# Effect of 24 h auxin-induced UPF1 depletion on the proteome of human HCT116 cells (rows 1–342 of 1027)

Nonsense-mediated mRNA decay (NMD) degrades mRNAs with premature stop codons and fine-tunes many normal transcripts, with the helicase UPF1 at its core. UPF1 was tagged with an auxin-inducible degron in HCT116 colorectal cancer cells. Cells given indole-3-acetic acid for 24 h were compared with DMSO-treated cells, a point at which secondary effects of NMD loss have had time to build up.

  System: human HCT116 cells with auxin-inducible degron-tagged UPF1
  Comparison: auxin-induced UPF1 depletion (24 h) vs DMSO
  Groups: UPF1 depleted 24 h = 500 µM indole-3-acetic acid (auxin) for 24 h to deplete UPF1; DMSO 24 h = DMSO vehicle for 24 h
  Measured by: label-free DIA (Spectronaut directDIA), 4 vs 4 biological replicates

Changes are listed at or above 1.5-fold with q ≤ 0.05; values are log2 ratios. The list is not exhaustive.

Of 8326 proteins compared, 564 were higher and 463 lower in “UPF1 depleted 24 h” than in “DMSO 24 h”.

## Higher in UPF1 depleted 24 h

| gene | protein | log2 fold change |
| --- | --- | --- |
| ATF3 | Cyclic AMP-dependent transcription factor ATF-3 | +3.9 |
| SEC31A | Protein transport protein Sec31A | +3.5 |
| LTN1 | E3 ubiquitin-protein ligase listerin | +3.4 |
| STC2 | Stanniocalcin-2 | +3.3 |
| SCNN1A | Epithelial sodium channel subunit alpha | +3.1 |
| ADAMTS14 | A disintegrin and metalloproteinase with thrombospondin motifs 14 | +3.0 |
| ABHD4 | (Lyso)-N-acylphosphatidylethanolamine lipase | +3.0 |
| FAM219B | Protein FAM219B | +2.9 |
| BRF2 | Transcription factor IIIB 50 kDa subunit | +2.8 |
| TNKS | Poly [ADP-ribose] polymerase tankyrase-1 | +2.8 |
| KMT2B | Histone-lysine N-methyltransferase 2B | +2.8 |
| SESN2 | Sestrin-2 | +2.7 |
| GDF15 | Growth/differentiation factor 15 | +2.5 |
| PIDD1 |  | +2.5 |
| PCSK9 | Proprotein convertase subtilisin/kexin type 9 | +2.5 |
| SCD | Stearoyl-CoA desaturase | +2.4 |
| TSPYL2 | Testis-specific Y-encoded-like protein 2 | +2.4 |
| LAMB3 | Laminin subunit beta-3 | +2.4 |
| ULBP1 | UL16-binding protein 1 | +2.4 |
| PLIN2 | Perilipin-2 | +2.3 |
| POLD4 | DNA polymerase delta subunit 4 | +2.3 |
| PAQR7 | Membrane progestin receptor alpha | +2.3 |
| HERPUD1 | Homocysteine-responsive endoplasmic reticulum-resident ubiquitin-like domain member 1 protein | +2.2 |
| MKRN3 | E3 ubiquitin-protein ligase makorin-3 | +2.1 |
| MVK | Mevalonate kinase | +2.1 |
| LDLR | Low-density lipoprotein receptor | +2.1 |
| C1orf116 |  | +2.1 |
| SLC7A6OS | Probable RNA polymerase II nuclear localization protein SLC7A6OS | +2.1 |
| UPP1 | Uridine phosphorylase 1 | +2.0 |
| JUN | Transcription factor Jun | +2.0 |
| ABHD2 | Monoacylglycerol lipase ABHD2 | +2.0 |
| LRIG2 | Leucine-rich repeats and immunoglobulin-like domains protein 2 | +2.0 |
| NBPF26 | NBPF family member NBPF26 | +2.0 |
| GADD45B | Growth arrest and DNA damage-inducible protein GADD45 beta | +2.0 |
| FAM193A | Protein FAM193A | +1.9 |
| TMEM242 | Transmembrane protein 242 | +1.9 |
| HSPB8 | Heat shock protein beta-8 | +1.9 |
| HMOX1 | Heme oxygenase 1 | +1.9 |
| DNAJB9 | DnaJ homolog subfamily B member 9 | +1.9 |
| BTN2A1 | Butyrophilin subfamily 2 member A1 | +1.9 |
| SLC7A11 | Cystine/glutamate transporter | +1.8 |
| CDKN2B | Cyclin-dependent kinase 4 inhibitor B | +1.8 |
| BHLHA15 | Class A basic helix-loop-helix protein 15 | +1.8 |
| CLK1 | Dual specificity protein kinase CLK1 | +1.8 |
| SQLE | Squalene monooxygenase | +1.8 |
| CENPE | Centromere-associated protein E | +1.8 |
| WHAMM | WASP homolog-associated protein with actin, membranes and microtubules | +1.8 |
| CLDN4 | Claudin-4 | +1.8 |
| PLXNA3 | Plexin-A3 | +1.8 |
| CASC3 | Protein CASC3 | +1.8 |
| CLK4 | Dual specificity protein kinase CLK4 | +1.7 |
| SMG9 | Nonsense-mediated mRNA decay factor SMG9 | +1.7 |
| CYB561 | Transmembrane ascorbate-dependent reductase CYB561 | +1.7 |
| NCOR1 | Nuclear receptor corepressor 1 | +1.7 |
| MLXIPL | Carbohydrate-responsive element-binding protein | +1.7 |
| ZFP36 | mRNA decay activator protein ZFP36 | +1.7 |
| ANKS3 | Ankyrin repeat and SAM domain-containing protein 3 | +1.7 |
| MAFF | Transcription factor MafF | +1.7 |
| PTBP2 | Polypyrimidine tract-binding protein 2 | +1.7 |
| ZFP36L1 | mRNA decay activator protein ZFP36L1 | +1.6 |
| TNFSF9 | Tumor necrosis factor ligand superfamily member 9 | +1.6 |
| ZNF276 | Zinc finger protein 276 | +1.6 |
| SREBF2 | Sterol regulatory element-binding protein 2 | +1.6 |
| WHR1 | STK19 | +1.6 |
| SREBF1 | Sterol regulatory element-binding protein 1 | +1.6 |
| TNFRSF12A | Tumor necrosis factor receptor superfamily member 12A | +1.6 |
| FBXO44 | F-box only protein 44 | +1.6 |
| A0A2R8YCV2 | Uncharacterized protein | +1.6 |
| ITFG2 | KICSTOR complex protein ITFG2 | +1.6 |
| SMIM7 | Small integral membrane protein 7 | +1.6 |
| SLC25A38 | Mitochondrial glycine transporter | +1.6 |
| ITPKC | Inositol-trisphosphate 3-kinase C | +1.5 |
| GABARAPL1 | Gamma-aminobutyric acid receptor-associated protein-like 1 | +1.5 |
| NAT9 | Alpha/beta-tubulin-N-acetyltransferase 9 | +1.5 |
| NPC1 | NPC intracellular cholesterol transporter 1 | +1.5 |
| PPP1R35 | Protein phosphatase 1 regulatory subunit 35 | +1.5 |
| R3HDM4 | R3H domain-containing protein 4 | +1.5 |
| ZNF649 | Zinc finger protein 649 | +1.5 |
| RHOB | Rho-related GTP-binding protein RhoB | +1.5 |
| APOD | Apolipoprotein D | +1.5 |
| PFKFB4 | 6-phosphofructo-2-kinase/fructose-2,6-bisphosphatase 4 | +1.5 |
| SC5D | Lathosterol oxidase | +1.4 |
| SRSF2 | Serine/arginine-rich splicing factor 2 | +1.4 |
| KLHL25 | Kelch-like protein 25 | +1.4 |
| SMG1 | Serine/threonine-protein kinase SMG1 | +1.4 |
| ABHD3 | Phospholipase ABHD3 | +1.4 |
| VWDE | von Willebrand factor D and EGF domain-containing protein | +1.4 |
| SARAF | Store-operated calcium entry-associated regulatory factor | +1.4 |
| LAMC2 | Laminin subunit gamma-2 | +1.4 |
| LAMB2 | Laminin subunit beta-2 | +1.4 |
| TACSTD2 | Tumor-associated calcium signal transducer 2 | +1.4 |
| CCN1 | CCN family member 1 | +1.4 |
| VGF | Neurosecretory protein VGF | +1.4 |
| A0A6Q8PHD2 | Interferon-related developmental regulator 1 | +1.4 |
| AGRN | Agrin | +1.4 |
| BBC3 | Bcl-2-binding component 3, isoforms 1/2 | +1.4 |
| ULBP3 | UL16-binding protein 3 | +1.4 |
| MAP1LC3B2 | Microtubule-associated protein 1 light chain 3 beta 2 | +1.4 |
| IER2 | Immediate early response gene 2 protein | +1.4 |
| SRXN1 | Sulfiredoxin-1 | +1.4 |
| BAK1 | Bcl-2 homologous antagonist/killer | +1.4 |
| GORAB | RAB6-interacting golgin | +1.3 |
| ZNF273 | Zinc finger protein 273 | +1.3 |
| RIOK3 | Serine/threonine-protein kinase RIO3 | +1.3 |
| NAXD | ATP-dependent (S)-NAD(P)H-hydrate dehydratase | +1.3 |
| TUFT1 | Tuftelin | +1.3 |
| MSMO1 | Methylsterol monooxygenase 1 | +1.3 |
| ZSWIM8 | Zinc finger SWIM domain-containing protein 8 | +1.3 |
| ENGASE | Cytosolic endo-beta-N-acetylglucosaminidase | +1.3 |
| FOXO3 | Forkhead box protein O3 | +1.3 |
| SP140L | Nuclear body protein SP140-like protein | +1.3 |
| PRKAB2 | 5'-AMP-activated protein kinase subunit beta-2 | +1.3 |
| RASSF1 | Ras association domain-containing protein 1 | +1.3 |
| TAF1D | TATA box-binding protein-associated factor RNA polymerase I subunit D | +1.3 |
| LZTR1 | Leucine-zipper-like transcriptional regulator 1 | +1.3 |
| DAP | Death-associated protein 1 | +1.3 |
| PLEKHN1 | Pleckstrin homology domain-containing family N member 1 | +1.3 |
| TEP1 | Telomerase protein component 1 | +1.3 |
| GLUL | Glutamine synthetase | +1.2 |
| MID1IP1 | Mid1-interacting protein 1 | +1.2 |
| MST1R | Macrophage-stimulating protein receptor | +1.2 |
| FAM241B | Protein FAM241B | +1.2 |
| TMC4 | Voltage-gated chloride channel TMC4 | +1.2 |
| AKAP3 | A-kinase anchor protein 3 | +1.2 |
| MRFAP1L2 | MORF4 family associated protein 1 like 2 | +1.2 |
| TMEM41B | Transmembrane protein 41B | +1.2 |
| SRSF8 | Serine/arginine-rich splicing factor 8 | +1.2 |
| AP5S1 | AP-5 complex subunit sigma-1 | +1.2 |
| APLF | Aprataxin and PNK-like factor | +1.2 |
| TXNL4B | Thioredoxin-like protein 4B | +1.2 |
| RBCK1 | RanBP-type and C3HC4-type zinc finger-containing protein 1 | +1.2 |
| FCHSD1 | F-BAR and double SH3 domains protein 1 | +1.2 |
| IBTK | Inhibitor of Bruton tyrosine kinase | +1.2 |
| LPIN1 | Phosphatidate phosphatase LPIN1 | +1.2 |
| KIAA1217 | Sickle tail protein homolog | +1.2 |
| FNBP4 | Formin-binding protein 4 | +1.2 |
| NIBAN1 | Protein Niban 1 | +1.2 |
| IER3 | Radiation-inducible immediate-early gene IEX-1 | +1.2 |
| IRS2 | Insulin receptor substrate 2 | +1.2 |
| NISCH | Nischarin | +1.2 |
| CDAN1 | Codanin-1 | +1.2 |
| ERN1 | Serine/threonine-protein kinase/endoribonuclease IRE1 | +1.2 |
| DOLPP1 | Dolichyldiphosphatase 1 | +1.2 |
| TSPAN31 | Tetraspanin-31 | +1.2 |
| TMBIM1 | Protein lifeguard 3 | +1.2 |
| MCL1 | Induced myeloid leukemia cell differentiation protein Mcl-1 | +1.2 |
| SLC1A4 | Neutral amino acid transporter A | +1.2 |
| NAGS | N-acetylglutamate synthase, mitochondrial | +1.2 |
| ROBO3 | Roundabout homolog 3 | +1.2 |
| C15orf40 | UPF0235 protein C15orf40 | +1.1 |
| TNFRSF10B | Tumor necrosis factor receptor superfamily member 10B | +1.1 |
| SH2D3A | SH2 domain-containing protein 3A | +1.1 |
| PRNP | Major prion protein | +1.1 |
| ATG2B | Autophagy-related protein 2 homolog B | +1.1 |
| MSH5-SAPCD1 | DNA mismatch repair protein | +1.1 |
| TMEM40 | Transmembrane protein 40 | +1.1 |
| RELB | Transcription factor RelB | +1.1 |
| SMIM14 | Small integral membrane protein 14 | +1.1 |
| CCDC186 | Coiled-coil domain-containing protein 186 | +1.1 |
| A0A590UJ96 | Uncharacterized protein | +1.1 |
| GOSR2 | Golgi SNAP receptor complex member 2 | +1.1 |
| SPG11 | Spatacsin | +1.1 |
| ADGRG6 | Adhesion G-protein coupled receptor G6 | +1.1 |
| ELF3 | ETS-related transcription factor Elf-3 | +1.1 |
| SPPL2B | Signal peptide peptidase-like 2B | +1.1 |
| KLF2 | Krueppel-like factor 2 | +1.1 |
| PI4K2A | Phosphatidylinositol 4-kinase type 2-alpha | +1.1 |
| GTPBP2 | GTP-binding protein 2 | +1.1 |
| SMG5 | Nonsense-mediated mRNA decay factor SMG5 | +1.1 |
| RNASEL | 2-5A-dependent ribonuclease | +1.1 |
| FSTL3 | Follistatin-related protein 3 | +1.1 |

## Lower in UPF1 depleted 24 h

| gene name | protein name | log2 fold change |
| --- | --- | --- |
| UPF1 | Regulator of nonsense transcripts 1 | -3.7 |
| SGO1 | Shugoshin 1 | -2.5 |
| CLK2 | Dual specificity protein kinase CLK2 | -2.2 |
| CDCA7 | Cell division cycle-associated protein 7 | -2.2 |
| ERVMER34-1 | Endogenous retroviral envelope protein HEMO | -2.1 |
| ESCO2 | N-acetyltransferase ESCO2 | -1.9 |
| LRFN1 | Leucine-rich repeat and fibronectin type III domain-containing protein 1 | -1.8 |
| MCM10 | Protein MCM10 homolog | -1.8 |
| ADGRL1 | Adhesion G protein-coupled receptor L1 | -1.7 |
| CRLF1 | Cytokine receptor-like factor 1 | -1.7 |
| UBE2J2 | Ubiquitin-conjugating enzyme E2 J2 | -1.7 |
| SCG2 | Secretogranin-2 | -1.7 |
| SPA17 | Sperm surface protein Sp17 | -1.7 |
| COL18A1 | Collagen alpha-1(XVIII) chain | -1.6 |
| BRIP1 | Fanconi anemia group J protein | -1.6 |
| CHST12 | Carbohydrate sulfotransferase 12 | -1.6 |
| KITLG | Kit ligand | -1.6 |
| NMU | Neuromedin-U | -1.6 |
| SORL1 | Sortilin-related receptor | -1.6 |
| FSTL1 | Follistatin-related protein 1 | -1.5 |
| PLCL2 | Inactive phospholipase C-like protein 2 | -1.5 |
| FBXL6 | F-box/LRR-repeat protein 6 | -1.5 |
| PDK3 | [Pyruvate dehydrogenase (acetyl-transferring)] kinase isozyme 3, mitochondrial | -1.5 |
| IGFBP2 | Insulin-like growth factor-binding protein 2 | -1.5 |
| TTC21A | Tetratricopeptide repeat protein 21A | -1.4 |
| MELK | Maternal embryonic leucine zipper kinase | -1.4 |
| ZNF367 | Zinc finger protein 367 | -1.4 |
| DEPDC1 | DEP domain-containing protein 1A | -1.4 |
| SRSF5 | Serine/arginine-rich splicing factor 5 | -1.4 |
| PKMYT1 | Membrane-associated tyrosine- and threonine-specific cdc2-inhibitory kinase | -1.4 |
| VHL | von Hippel-Lindau disease tumor suppressor | -1.4 |
| SSBP3 | Single-stranded DNA-binding protein 3 | -1.4 |
| EXO1 | Exonuclease 1 | -1.4 |
| WDR76 | WD repeat-containing protein 76 | -1.4 |
| ZIC2 | Zinc finger protein ZIC 2 | -1.4 |
| YY1AP1 | YY1-associated protein 1 | -1.4 |
| BMP8A | Bone morphogenetic protein 8A | -1.4 |
| WNT16 | Protein Wnt-16 | -1.3 |
| MSX1 | Homeobox protein MSX-1 | -1.3 |
| HSF2 | Heat shock factor protein 2 | -1.3 |
| CHCHD10 | Coiled-coil-helix-coiled-coil-helix domain-containing protein 10, mitochondrial | -1.3 |
| ZDHHC12 | Palmitoyltransferase ZDHHC12 | -1.3 |
| RBBP8 | DNA endonuclease RBBP8 | -1.3 |
| LAMB1 | Laminin subunit beta-1 | -1.3 |
| PRC1 | Protein regulator of cytokinesis 1 | -1.3 |
| OBI1 | ORC ubiquitin ligase 1 | -1.3 |
| CDCA7L | Cell division cycle-associated 7-like protein | -1.2 |
| RAI1 | Retinoic acid-induced protein 1 | -1.2 |
| TMEM132A | Transmembrane protein 132A | -1.2 |
| GNB5 | Guanine nucleotide-binding protein subunit beta-5 | -1.2 |
| ANKMY2 | Ankyrin repeat and MYND domain-containing protein 2 | -1.2 |
| EPOP | Elongin BC and Polycomb repressive complex 2-associated protein | -1.2 |
| ANTKMT | Adenine nucleotide translocase lysine N-methyltransferase | -1.2 |
| ARHGEF39 | Rho guanine nucleotide exchange factor 39 | -1.2 |
| RHOBTB3 | Rho-related BTB domain-containing protein 3 | -1.2 |
| ZNF839 | Zinc finger protein 839 | -1.2 |
| NXPH4 | Neurexophilin-4 | -1.2 |
| RASSF3 | Ras association domain-containing protein 3 | -1.2 |
| BOD1 | Biorientation of chromosomes in cell division protein 1 | -1.2 |
| PLK1 | Serine/threonine-protein kinase PLK1 | -1.1 |
| ATF6B | Cyclic AMP-dependent transcription factor ATF-6 beta | -1.1 |
| RFX7 | DNA-binding protein RFX7 | -1.1 |
| TRDMT1 | tRNA (cytosine(38)-C(5))-methyltransferase | -1.1 |
| RTL8C | Retrotransposon Gag-like protein 8C | -1.1 |
| PLOD2 | Procollagen-lysine,2-oxoglutarate 5-dioxygenase 2 | -1.1 |
| RECQL4 | ATP-dependent DNA helicase Q4 | -1.1 |
| SEMA4D | Semaphorin-4D | -1.1 |
| TYMS | Thymidylate synthase | -1.1 |
| MYRF | Myelin regulatory factor | -1.1 |
| TUBD1 | Tubulin delta chain | -1.1 |
| C12orf60 | Uncharacterized protein C12orf60 | -1.1 |
| FOXC1 | Forkhead box protein C1 | -1.1 |
| TRERF1 | Transcriptional-regulating factor 1 | -1.1 |
| METTL7A | Putative methyltransferase-like protein 7A | -1.1 |
| SLC12A2 | Solute carrier family 12 member 2 | -1.1 |
| KANK2 | KN motif and ankyrin repeat domain-containing protein 2 | -1.1 |
| FAR1 | Fatty acyl-CoA reductase 1 | -1.1 |
| PCLAF | PCNA-associated factor | -1.1 |
| FAAP20 | Fanconi anemia core complex-associated protein 20 | -1.1 |
| TSPAN3 | Tetraspanin-3 | -1.1 |
| SORT1 | Sortilin | -1.1 |
| KDM2B | Lysine-specific demethylase 2B | -1.1 |
| MAN1A1 | Mannosyl-oligosaccharide 1,2-alpha-mannosidase IA | -1.1 |
| CCNB2 | G2/mitotic-specific cyclin-B2 | -1.1 |
| GPC4 | Glypican-4 | -1.1 |
| NR2F1 | COUP transcription factor 1 | -1.1 |
| SKP2 | S-phase kinase-associated protein 2 | -1.1 |
| EGFL7 | Epidermal growth factor-like protein 7 | -1.0 |
| FOXO1 | Forkhead box protein O1 | -1.0 |
| SPIDR | DNA repair-scaffolding protein | -1.0 |
| PXDN | Peroxidasin homolog | -1.0 |
| CIBAR1 | CBY1-interacting BAR domain-containing protein 1 | -1.0 |
| CUEDC2 | CUE domain-containing protein 2 | -1.0 |
| RBPMS2 | RNA-binding protein with multiple splicing 2 | -1.0 |
| ZDHHC7 | Palmitoyltransferase ZDHHC7 | -1.0 |
| ZNF445 | Zinc finger protein 445 | -1.0 |
| NT5DC2 | 5'-nucleotidase domain-containing protein 2 | -1.0 |
| PRR11 | Proline-rich protein 11 | -1.0 |
| KBTBD7 | Kelch repeat and BTB domain-containing protein 7 | -1.0 |
| ATP13A3 | Polyamine-transporting ATPase 13A3 | -1.0 |
| HASPIN | Serine/threonine-protein kinase haspin | -1.0 |
| TNS3 | Tensin-3 | -1.0 |
| NOTCH3 | Neurogenic locus notch homolog protein 3 | -1.0 |
| ZNF512B | Zinc finger protein 512B | -1.0 |
| SDHAF4 | Succinate dehydrogenase assembly factor 4, mitochondrial | -1.0 |
| GTPBP8 | GTP-binding protein 8 | -1.0 |
| AKAP11 | A-kinase anchor protein 11 | -1.0 |
| HELLS | Lymphoid-specific helicase | -1.0 |
| LRR1 | Leucine-rich repeat protein 1 | -1.0 |
| ETV6 | Transcription factor ETV6 | -1.0 |
| A0A0G2JS52 | Myelin transcription factor 1 domain-containing protein | -1.0 |
| RXRA | Retinoic acid receptor RXR-alpha | -1.0 |
| IPMK | Inositol polyphosphate multikinase | -1.0 |
| RFLNB | Refilin-B | -1.0 |
| RPL37 | Large ribosomal subunit protein eL37 | -1.0 |
| KNSTRN | Small kinetochore-associated protein | -1.0 |
| SUFU | Suppressor of fused homolog | -1.0 |
| ZNF444 | Zinc finger protein 444 | -1.0 |
| CDK5RAP1 | Mitochondrial tRNA methylthiotransferase CDK5RAP1 | -1.0 |
| GAS6 | Growth arrest-specific protein 6 | -1.0 |
| CDCA2 | Cell division cycle-associated protein 2 | -1.0 |
| SSBP4 | Single-stranded DNA-binding protein 4 | -1.0 |
| MTHFR | Methylenetetrahydrofolate reductase (NADPH) | -1.0 |
| BBLN | Bublin coiled-coil protein | -1.0 |
| RASSF8 | Ras association domain-containing protein 8 | -1.0 |
| ZNF618 | Zinc finger protein 618 | -0.9 |
| LARGE2 | Xylosyl- and glucuronyltransferase LARGE2 | -0.9 |
| GRTP1 | Growth hormone-regulated TBC protein 1 | -0.9 |
| GPRC5B | G-protein coupled receptor family C group 5 member B | -0.9 |
| TENT2 | Poly(A) RNA polymerase GLD2 | -0.9 |
| FAM210B | Protein FAM210B, mitochondrial | -0.9 |
| ZC3H3 | Zinc finger CCCH domain-containing protein 3 | -0.9 |
| CENPM | Centromere protein M | -0.9 |
| SLC38A10 | Solute carrier family 38 member 10 | -0.9 |
| CELSR2 | Cadherin EGF LAG seven-pass G-type receptor 2 | -0.9 |
| CHCHD2 | Coiled-coil-helix-coiled-coil-helix domain-containing protein 2 | -0.9 |
| NCOR2 | Nuclear receptor corepressor 2 | -0.9 |
| NECTIN3 | Nectin-3 | -0.9 |
| SSX2IP | Afadin- and alpha-actinin-binding protein | -0.9 |
| PROSER1 | Proline and serine-rich protein 1 | -0.9 |
| BORA | Protein aurora borealis | -0.9 |
| TMEM67 | Meckelin | -0.9 |
| NCAPD3 | Condensin-2 complex subunit D3 | -0.9 |
| PACSIN1 | Protein kinase C and casein kinase substrate in neurons protein 1 | -0.9 |
| NADSYN1 | Glutamine-dependent NAD(+) synthetase | -0.9 |
| PATZ1 | POZ-, AT hook-, and zinc finger-containing protein 1 | -0.9 |
| RNF169 | E3 ubiquitin-protein ligase RNF169 | -0.9 |
| NPW | Neuropeptide W | -0.9 |
| CHAF1A | Chromatin assembly factor 1 subunit A | -0.9 |
| ZNF770 | Zinc finger protein 770 | -0.9 |
| ZNF746 | Zinc finger protein 746 | -0.9 |
| ONECUT3 | One cut domain family member 3 | -0.9 |
| CR2 | Complement receptor type 2 | -0.9 |
| PTTG1 | Securin | -0.9 |
| ABRAXAS1 | BRCA1-A complex subunit Abraxas 1 | -0.9 |
| SCD5 | Stearoyl-CoA desaturase 5 | -0.9 |
| MORC4 | MORC family CW-type zinc finger protein 4 | -0.9 |
| GNPTAB | N-acetylglucosamine-1-phosphotransferase subunits alpha/beta | -0.9 |
| TCEAL4 | Transcription elongation factor A protein-like 4 | -0.9 |
| ITGB4 | Integrin beta-4 | -0.9 |
| DCUN1D4 | DCN1-like protein 4 | -0.9 |
| ZNF496 | Zinc finger protein 496 | -0.9 |
| ZNF483 | Zinc finger protein 483 | -0.9 |
| SEMA4C | Semaphorin-4C | -0.9 |
| PRELID1 | PRELI domain-containing protein 1, mitochondrial | -0.9 |
| ADGRA3 | Adhesion G protein-coupled receptor A3 | -0.9 |
| IFIT1B | Protein IFIT1 homolog B | -0.9 |
| PRR5-ARHGAP8 | PRR5-ARHGAP8 readthrough | -0.9 |
| ANLN | Anillin | -0.9 |
| ZNF417 | Zinc finger protein 417 | -0.9 |
| KNL1 | Outer kinetochore KNL1 complex subunit KNL1 | -0.9 |

ATF3, SEC31A and LTN1 show the strongest increases. Many DNA replication and chromosome-cohesion proteins fall (SGO1, ESCO2, MCM10, BRIP1, LIG1, DNMT1), and chromosome-associated proteins as a group shift slightly down, consistent with reduced proliferation. At this time many changes are likely indirect consequences of prolonged NMD inhibition rather than direct targets.